**Protein abundance in human 1321N1 astrocytoma cells (1 to 245 of 10811)**

1321N1 is a human brain astrocytoma cell line. It was profiled as an untreated parental line, one of a panel chosen to cover expression of as many solute carrier (SLC) transporters as possible. Cells were grown to confluence in serum-containing DMEM, lysed whole, digested and fractionated at high pH before label-free LC-MS/MS.

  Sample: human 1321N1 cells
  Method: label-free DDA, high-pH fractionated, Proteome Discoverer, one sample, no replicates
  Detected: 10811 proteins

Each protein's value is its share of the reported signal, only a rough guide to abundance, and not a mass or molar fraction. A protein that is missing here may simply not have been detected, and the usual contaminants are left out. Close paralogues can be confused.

VIM (Vimentin) [P08670]: 34000 ppm; ACTB (Actin, cytoplasmic 1) [P60709]: 15000 ppm; AHNAK (Neuroblast differentiation-associated protein AHNAK) [Q09666]: 14000 ppm; PKM (Pyruvate kinase PKM) [P14618]: 10000 ppm; FLNA (Filamin-A) [P21333]: 9600 ppm; PLEC (Plectin) [Q15149]: 8400 ppm; GAPDH (Glyceraldehyde-3-phosphate dehydrogenase) [P04406]: 7800 ppm; ENO1 (Alpha-enolase) [P06733]: 7800 ppm; HSP90AA1 (Heat shock protein HSP 90-alpha) [P07900]: 7500 ppm; HSPA8 (Heat shock cognate 71 kDa protein) [P11142]: 7200 ppm; LMNA (Prelamin-A/C) [P02545]: 6800 ppm; EEF2 (Elongation factor 2) [P13639]: 6600 ppm; H4C1 (Histone H4) [P62805]: 6500 ppm; HSPA5 (Endoplasmic reticulum chaperone BiP) [P11021]: 6300 ppm; DYNC1H1 (Cytoplasmic dynein 1 heavy chain 1) [Q14204]: 6000 ppm; MYH9 (Myosin-9) [P35579]: 5300 ppm; ANXA2 (Annexin A2) [P07355]: 4800 ppm; HSPD1 (60 kDa heat shock protein, mitochondrial) [P10809]: 4500 ppm; FLNB (Filamin-B) [O75369]: 4200 ppm; FASN (Fatty acid synthase) [P49327]: 4200 ppm; ACTN4 (Alpha-actinin-4) [O43707]: 3800 ppm; NCL (Nucleolin) [P19338]: 3600 ppm.
HSPB1 (Heat shock protein beta-1) [P04792]: 3600 ppm; SPTAN1 (Spectrin alpha chain, non-erythrocytic 1) [Q13813]: 3300 ppm; HSP90AB1 (Heat shock protein HSP 90-beta) [P08238]: 3300 ppm; ANXA1 (Annexin A1) [P04083]: 3200 ppm; RPL4 (Large ribosomal subunit protein uL4) [P36578]: 3200 ppm; SERPINH1 (Serpin H1) [P50454]: 3100 ppm; HNRNPC (Heterogeneous nuclear ribonucleoproteins C1/C2) [P07910]: 3000 ppm; SPTBN1 (Spectrin beta chain, non-erythrocytic 1) [Q01082]: 2900 ppm; HSP90B1 (Endoplasmin) [P14625]: 2800 ppm; VCL (Vinculin) [P18206]: 2800 ppm; CCT3 (T-complex protein 1 subunit gamma) [P49368]: 2700 ppm; HSPA9 (Stress-70 protein, mitochondrial) [P38646]: 2600 ppm; NPM1 (Nucleophosmin) [P06748]: 2600 ppm; HNRNPK (Heterogeneous nuclear ribonucleoprotein K) [P61978]: 2500 ppm; P4HB (Protein disulfide-isomerase) [P07237]: 2500 ppm; PRKDC (DNA-dependent protein kinase catalytic subunit) [P78527]: 2500 ppm; TUBB (Tubulin beta chain) [P07437]: 2500 ppm; CSE1L (Exportin-2) [P55060]: 2500 ppm; VCP (Transitional endoplasmic reticulum ATPase) [P55072]: 2500 ppm; LDHA (L-lactate dehydrogenase A chain) [P00338]: 2400 ppm; CLTC (Clathrin heavy chain 1) [Q00610]: 2400 ppm; CALR (Calreticulin) [P27797]: 2400 ppm.
HNRNPM (Heterogeneous nuclear ribonucleoprotein M) [P52272]: 2400 ppm; CCT8 (T-complex protein 1 subunit theta) [P50990]: 2400 ppm; RPLP2 (Large ribosomal subunit protein P2) [P05387]: 2300 ppm; PGK1 (Phosphoglycerate kinase 1) [P00558]: 2300 ppm; PDIA6 (Protein disulfide-isomerase A6) [Q15084]: 2300 ppm; TRIM28 (Transcription intermediary factor 1-beta) [Q13263]: 2300 ppm; TPI1 (Triosephosphate isomerase) [P60174]: 2300 ppm; TLN1 (Talin-1) [Q9Y490]: 2200 ppm; COL6A3 (Collagen alpha-3(VI) chain) [P12111]: 2200 ppm; LDHB (L-lactate dehydrogenase B chain) [P07195]: 2200 ppm; FSCN1 (Fascin) [Q16658]: 2100 ppm; TKT (Transketolase) [P29401]: 2100 ppm; HNRNPU (Heterogeneous nuclear ribonucleoprotein U) [Q00839]: 2100 ppm; EEF1G (Elongation factor 1-gamma) [P26641]: 2100 ppm; RACK1 (Small ribosomal subunit protein RACK1) [P63244]: 2000 ppm; TAGLN2 (Transgelin-2) [P37802]: 2000 ppm; HSPA4 (Heat shock 70 kDa protein 4) [P34932]: 2000 ppm; PDIA3 (Protein disulfide-isomerase A3) [P30101]: 2000 ppm; RPS3A (Small ribosomal subunit protein eS1) [P61247]: 2000 ppm; XRCC6 (X-ray repair cross-complementing protein 6) [P12956]: 1900 ppm; AHNAK2 (Protein AHNAK2) [Q8IVF2]: 1900 ppm; CCT2 (T-complex protein 1 subunit beta) [P78371]: 1900 ppm.
CCT5 (T-complex protein 1 subunit epsilon) [P48643]: 1800 ppm; IMPDH2 (Inosine-5'-monophosphate dehydrogenase 2) [P12268]: 1800 ppm; HNRNPA2B1 (Heterogeneous nuclear ribonucleoproteins A2/B1) [P22626]: 1700 ppm; CCT6A (T-complex protein 1 subunit zeta) [P40227]: 1700 ppm; RAN (GTP-binding nuclear protein Ran) [P62826]: 1700 ppm; PDCD6IP (Programmed cell death 6-interacting protein) [Q8WUM4]: 1700 ppm; YWHAZ (14-3-3 protein zeta/delta) [P63104]: 1600 ppm; RPS3 (Small ribosomal subunit protein uS3) [P23396]: 1600 ppm; TUFM (Elongation factor Tu, mitochondrial) [P49411]: 1600 ppm; ANXA5 (Annexin A5) [P08758]: 1600 ppm; EIF3A (Eukaryotic translation initiation factor 3 subunit A) [Q14152]: 1600 ppm; CCT4 (T-complex protein 1 subunit delta) [P50991]: 1600 ppm; SFPQ (Splicing factor, proline- and glutamine-rich) [P23246]: 1500 ppm; EIF4A1 (Eukaryotic initiation factor 4A-I) [P60842]: 1500 ppm; CCT7 (T-complex protein 1 subunit eta) [Q99832]: 1500 ppm; SHMT2 (Serine hydroxymethyltransferase, mitochondrial) [P34897]: 1500 ppm; RPS8 (Small ribosomal subunit protein eS8) [P62241]: 1500 ppm; PCBP1 (Poly(rC)-binding protein 1) [Q15365]: 1500 ppm; MDH2 (Malate dehydrogenase, mitochondrial) [P40926]: 1500 ppm; LMNB1 (Lamin-B1) [P20700]: 1500 ppm; RPL17 (Large ribosomal subunit protein uL22) [P18621]: 1500 ppm; MAP4 (Microtubule-associated protein 4) [P27816]: 1400 ppm.
DDX5 (Probable ATP-dependent RNA helicase DDX5) [P17844]: 1400 ppm; DHX9 (ATP-dependent RNA helicase A) [Q08211]: 1400 ppm; RPSA (Small ribosomal subunit protein uS2) [P08865]: 1400 ppm; UBA1 (Ubiquitin-like modifier-activating enzyme 1) [P22314]: 1400 ppm; RPLP0 (Large ribosomal subunit protein uL10) [P05388]: 1400 ppm; GANAB (Neutral alpha-glucosidase AB) [Q14697]: 1400 ppm; RPS2 (Small ribosomal subunit protein uS5) [P15880]: 1400 ppm; RPL7A (Large ribosomal subunit protein eL8) [P62424]: 1400 ppm; IPO5 (Importin-5) [O00410]: 1400 ppm; ILF3 (Interleukin enhancer-binding factor 3) [Q12906]: 1400 ppm; CKB (Creatine kinase B-type) [P12277]: 1400 ppm; RPS25 (Small ribosomal subunit protein eS25) [P62851]: 1400 ppm; GCN1 (Stalled ribosome sensor GCN1) [Q92616]: 1300 ppm; PA2G4 (Proliferation-associated protein 2G4) [Q9UQ80]: 1300 ppm; ATP5F1B (ATP synthase F(1) complex subunit beta, mitochondrial) [P06576]: 1300 ppm; RPS19 (Small ribosomal subunit protein eS19) [P39019]: 1300 ppm; IQGAP1 (Ras GTPase-activating-like protein IQGAP1) [P46940]: 1300 ppm; RNH1 (Ribonuclease inhibitor) [P13489]: 1300 ppm; PFN1 (Profilin-1) [P07737]: 1300 ppm; LRPPRC (Leucine-rich PPR motif-containing protein, mitochondrial) [P42704]: 1300 ppm; EEF1D (Elongation factor 1-delta) [P29692]: 1300 ppm; HMGB1 (High mobility group protein B1) [P09429]: 1300 ppm.
RPL6 (Large ribosomal subunit protein eL6) [Q02878]: 1300 ppm; RPL10 (Large ribosomal subunit protein uL16) [P27635]: 1300 ppm; SYNCRIP (Heterogeneous nuclear ribonucleoprotein Q) [O60506]: 1300 ppm; PDIA4 (Protein disulfide-isomerase A4) [P13667]: 1300 ppm; PPIB (Peptidyl-prolyl cis-trans isomerase B) [P23284]: 1300 ppm; PARP1 (Poly [ADP-ribose] polymerase 1) [P09874]: 1300 ppm; LRRC59 (Leucine-rich repeat-containing protein 59) [Q96AG4]: 1300 ppm; TCP1 (T-complex protein 1 subunit alpha) [P17987]: 1200 ppm; CKAP4 (Cytoskeleton-associated protein 4) [Q07065]: 1200 ppm; EPRS1 (Bifunctional glutamate/proline--tRNA ligase) [P07814]: 1200 ppm; H2BC12L (Histone H2B type F-S) [P57053]: 1200 ppm; CANX (Calnexin) [P27824]: 1200 ppm; RPL5 (Large ribosomal subunit protein uL18) [P46777]: 1200 ppm; CAD (Multifunctional protein CAD) [P27708]: 1200 ppm; RANGAP1 (Ran GTPase-activating protein 1) [P46060]: 1200 ppm; WDR1 (WD repeat-containing protein 1) [O75083]: 1200 ppm; NAP1L1 (Nucleosome assembly protein 1-like 1) [P55209]: 1200 ppm; CAVIN1 (Caveolae-associated protein 1) [Q6NZI2]: 1200 ppm; DPYSL2 (Dihydropyrimidinase-related protein 2) [Q16555]: 1200 ppm; CLIC1 (Chloride intracellular channel protein 1) [O00299]: 1200 ppm; RPS9 (Small ribosomal subunit protein uS4) [P46781]: 1200 ppm; HSPH1 (Heat shock protein 105 kDa) [Q92598]: 1200 ppm.
SNRNP200 (U5 small nuclear ribonucleoprotein 200 kDa helicase) [O75643]: 1100 ppm; RPL3 (Large ribosomal subunit protein uL3) [P39023]: 1100 ppm; CFL1 (Cofilin-1) [P23528]: 1100 ppm; ACTN1 (Alpha-actinin-1) [P12814]: 1100 ppm; PABPC1 (Polyadenylate-binding protein 1) [P11940]: 1100 ppm; RPL7 (Large ribosomal subunit protein uL30) [P18124]: 1100 ppm; HNRNPA3 (Heterogeneous nuclear ribonucleoprotein A3) [P51991]: 1100 ppm; STIP1 (Stress-induced-phosphoprotein 1) [P31948]: 1100 ppm; RPL18 (Large ribosomal subunit protein eL18) [Q07020]: 1100 ppm; ATP5F1A (ATP synthase F(1) complex subunit alpha, mitochondrial) [P25705]: 1100 ppm; RPL10A (Large ribosomal subunit protein uL1) [P62906]: 1100 ppm; BLVRB (Flavin reductase (NADPH)) [P30043]: 1100 ppm; EIF3C (Eukaryotic translation initiation factor 3 subunit C) [Q99613]: 1100 ppm; HSPA1B (Heat shock 70 kDa protein 1B) [P0DMV9]: 1100 ppm; XRCC5 (X-ray repair cross-complementing protein 5) [P13010]: 1100 ppm; YWHAE (14-3-3 protein epsilon) [P62258]: 1100 ppm; EIF4G1 (Eukaryotic translation initiation factor 4 gamma 1) [Q04637]: 1100 ppm; PRKCSH (Glucosidase 2 subunit beta) [P14314]: 1100 ppm; RPL12 (Large ribosomal subunit protein uL11) [P30050]: 1100 ppm; EFTUD2 (116 kDa U5 small nuclear ribonucleoprotein component) [Q15029]: 1000 ppm; RPS20 (Small ribosomal subunit protein uS10) [P60866]: 1000 ppm; RCC1 (Regulator of chromosome condensation) [P18754]: 1000 ppm.
MKI67 (Proliferation marker protein Ki-67) [P46013]: 1000 ppm; RUVBL1 (RuvB-like 1) [Q9Y265]: 1000 ppm; RPL23A (Large ribosomal subunit protein uL23) [P62750]: 1000 ppm; NONO (Non-POU domain-containing octamer-binding protein) [Q15233]: 1000 ppm; MATR3 (Matrin-3) [P43243]: 990 ppm; PCNA (Proliferating cell nuclear antigen) [P12004]: 990 ppm; RPL27A (Large ribosomal subunit protein uL15) [P46776]: 990 ppm; MTHFD1 (C-1-tetrahydrofolate synthase, cytoplasmic) [P11586]: 990 ppm; H1-5 (Histone H1.5) [P16401]: 980 ppm; RPS4X (Small ribosomal subunit protein eS4, X isoform) [P62701]: 980 ppm; TPR (Nucleoprotein TPR) [P12270]: 950 ppm; PPP2R1A (Serine/threonine-protein phosphatase 2A 65 kDa regulatory subunit A alpha isoform) [P30153]: 950 ppm; HNRNPL (Heterogeneous nuclear ribonucleoprotein L) [P14866]: 940 ppm; PSMD11 (26S proteasome non-ATPase regulatory subunit 11) [O00231]: 930 ppm; KHSRP (Far upstream element-binding protein 2) [Q92945]: 930 ppm; PRDX6 (Peroxiredoxin-6) [P30041]: 930 ppm; HDLBP (Vigilin) [Q00341]: 920 ppm; AHCY (Adenosylhomocysteinase) [P23526]: 920 ppm; RUVBL2 (RuvB-like 2) [Q9Y230]: 910 ppm; HNRNPR (Heterogeneous nuclear ribonucleoprotein R) [O43390]: 910 ppm; ILF2 (Interleukin enhancer-binding factor 2) [Q12905]: 910 ppm; MYOF (Myoferlin) [Q9NZM1]: 900 ppm.
MSN (Moesin) [P26038]: 900 ppm; RPS14 (Small ribosomal subunit protein uS11) [P62263]: 900 ppm; RPL23 (Large ribosomal subunit protein uL14) [P62829]: 890 ppm; RPN1 (Dolichyl-diphosphooligosaccharide--protein glycosyltransferase subunit 1) [P04843]: 880 ppm; TFRC (Transferrin receptor protein 1) [P02786]: 880 ppm; RPS15A (Small ribosomal subunit protein uS8) [P62244]: 880 ppm; IMMT (MICOS complex subunit MIC60) [Q16891]: 870 ppm; IARS1 (Isoleucine--tRNA ligase, cytoplasmic) [P41252]: 870 ppm; ACLY (ATP-citrate synthase) [P53396]: 870 ppm; HADHA (Trifunctional enzyme subunit alpha, mitochondrial) [P40939]: 860 ppm; TALDO1 (Transaldolase) [P37837]: 860 ppm; HK1 (Hexokinase-1) [P19367]: 860 ppm; EZR (Ezrin) [P15311]: 860 ppm; PGD (6-phosphogluconate dehydrogenase, decarboxylating) [P52209]: 860 ppm; EIF5B (Eukaryotic translation initiation factor 5B) [O60841]: 850 ppm; ARHGDIA (Rho GDP-dissociation inhibitor 1) [P52565]: 850 ppm; DPYSL3 (Dihydropyrimidinase-related protein 3) [Q14195]: 850 ppm; KPNB1 (Importin subunit beta-1) [Q14974]: 850 ppm; EIF4G2 (Eukaryotic translation initiation factor 4 gamma 2) [P78344]: 850 ppm; CYB5R3 (NADH-cytochrome b5 reductase 3) [P00387]: 840 ppm; HNRNPD (Heterogeneous nuclear ribonucleoprotein D0) [Q14103]: 840 ppm; G3BP1 (Ras GTPase-activating protein-binding protein 1) [Q13283]: 830 ppm.
ITGB1 (Integrin beta-1) [P05556]: 830 ppm; ATIC (Bifunctional purine biosynthesis protein ATIC) [P31939]: 830 ppm; CAPG (Macrophage-capping protein) [P40121]: 820 ppm; PSMA7 (Proteasome subunit alpha type-7) [O14818]: 820 ppm; RPS18 (Small ribosomal subunit protein uS13) [P62269]: 820 ppm; HSPE1 (10 kDa heat shock protein, mitochondrial) [P61604]: 810 ppm; RAB7A (Ras-related protein Rab-7a) [P51149]: 810 ppm; KTN1 (Kinectin) [Q86UP2]: 810 ppm; MCM3 (DNA replication licensing factor MCM3) [P25205]: 810 ppm; PSMD2 (26S proteasome non-ATPase regulatory subunit 2) [Q13200]: 800 ppm; STAU1 (Double-stranded RNA-binding protein Staufen homolog 1) [O95793]: 800 ppm; CACYBP (Calcyclin-binding protein) [Q9HB71]: 800 ppm; PHGDH (D-3-phosphoglycerate dehydrogenase) [O43175]: 800 ppm; PRPF8 (Pre-mRNA-processing-splicing factor 8) [Q6P2Q9]: 790 ppm; DHX15 (ATP-dependent RNA helicase DHX15) [O43143]: 790 ppm; EEF1B2 (Elongation factor 1-beta) [P24534]: 790 ppm; RPL8 (Large ribosomal subunit protein uL2) [P62917]: 790 ppm; RPS13 (Small ribosomal subunit protein uS15) [P62277]: 790 ppm; FKBP4 (Peptidyl-prolyl cis-trans isomerase FKBP4) [Q02790]: 780 ppm; RTN4 (Reticulon-4) [Q9NQC3]: 780 ppm; MACF1 (Microtubule-actin cross-linking factor 1, isoforms 1/2/3/4/5) [Q9UPN3]: 780 ppm; STRAP (Serine-threonine kinase receptor-associated protein) [Q9Y3F4]: 780 ppm.
DDX21 (Nucleolar RNA helicase 2) [Q9NR30]: 770 ppm; AARS1 (Alanine--tRNA ligase, cytoplasmic) [P49588]: 770 ppm; ACTL6A (Actin-like protein 6A) [O96019]: 770 ppm; NME1 (Nucleoside diphosphate kinase A) [P15531]: 770 ppm; UCHL1 (Ubiquitin carboxyl-terminal hydrolase isozyme L1) [P09936]: 770 ppm; GET3 (ATPase GET3) [O43681]: 760 ppm; SF3B2 (Splicing factor 3B subunit 2) [Q13435]: 760 ppm; SF3B1 (Splicing factor 3B subunit 1) [O75533]: 760 ppm; RPL24 (Large ribosomal subunit protein eL24) [P83731]: 760 ppm; RARS1 (Arginine--tRNA ligase, cytoplasmic) [P54136]: 760 ppm; PLIN3 (Perilipin-3) [O60664]: 760 ppm; GDI2 (Rab GDP dissociation inhibitor beta) [P50395]: 760 ppm; RSL1D1 (Ribosomal L1 domain-containing protein 1) [O76021]: 750 ppm; S100A10 (Protein S100-A10) [P60903]: 750 ppm; VARS1 (Valine--tRNA ligase) [P26640]: 750 ppm; EIF3B (Eukaryotic translation initiation factor 3 subunit B) [P55884]: 740 ppm; PSMC1 (26S proteasome regulatory subunit 4) [P62191]: 740 ppm; EIF2S1 (Eukaryotic translation initiation factor 2 subunit 1) [P05198]: 740 ppm; OLA1 (Obg-like ATPase 1) [Q9NTK5]: 740 ppm; GMPS (GMP synthase [glutamine-hydrolyzing]) [P49915]: 730 ppm; MCM4 (DNA replication licensing factor MCM4) [P33991]: 730 ppm; PSAT1 (Phosphoserine aminotransferase) [Q9Y617]: 730 ppm.
KARS1 (Lysine--tRNA ligase) [Q15046]: 730 ppm; MAP1B (Microtubule-associated protein 1B) [P46821]: 730 ppm; TRAP1 (Heat shock protein 75 kDa, mitochondrial) [Q12931]: 720 ppm.

Vimentin dominates the list; actin, AHNAK, filamin-A and plectin also rank near the top, a mesenchymal-type cytoskeleton typical of glioma-derived cells. The collagen chaperone SERPINH1 and the small heat shock protein HSPB1 also rank high.